**Uncharacterized protein (H16_B2414), Cupriavidus necator**

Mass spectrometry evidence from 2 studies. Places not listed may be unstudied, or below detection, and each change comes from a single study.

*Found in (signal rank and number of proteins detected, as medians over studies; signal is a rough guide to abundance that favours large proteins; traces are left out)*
• cultured cells; rank 710 of 4100 (1 study)

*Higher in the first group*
• 5% CO2 vs 0.05% CO2, in Cupriavidus necator H16 strain 2071 autotrophic cultures: quantified only in 2071 5% CO2 (n=3)

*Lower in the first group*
• dilution rate 0.25 per h vs 0.05 per h, both fructose-limited, in Cupriavidus necator H16 cells from substrate-limited chemostats: 2.6× (n=4)